Protein arginine N-methyltransferase 1 (rmt1) in Schizosaccharomyces pombe

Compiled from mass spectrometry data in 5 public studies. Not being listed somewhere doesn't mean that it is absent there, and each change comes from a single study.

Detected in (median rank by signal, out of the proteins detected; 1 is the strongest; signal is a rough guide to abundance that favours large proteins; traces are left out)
- cultured cells | #580 of 2400 (3 studies, 530 to 760)

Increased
- culture medium of Schizosaccharomyces pombe cells grown in defined synthetic medium for 12 h | phosphate starvation for 12 h vs phosphate-replete medium | 6.3x (n=3)

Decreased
- Schizosaccharomyces pombe whole-cell lysates | phosphate-free medium for 4 h vs before starvation | 1.3x
- Schizosaccharomyces pombe whole-cell lysates | phosphate-free medium for 8 h vs before starvation | 1.6x
- Schizosaccharomyces pombe whole-cell lysates | phosphate-free medium for 12 h vs before starvation | 1.6x
- Schizosaccharomyces pombe whole-cell lysates | phosphate-free medium for 24 h vs before starvation | 1.9x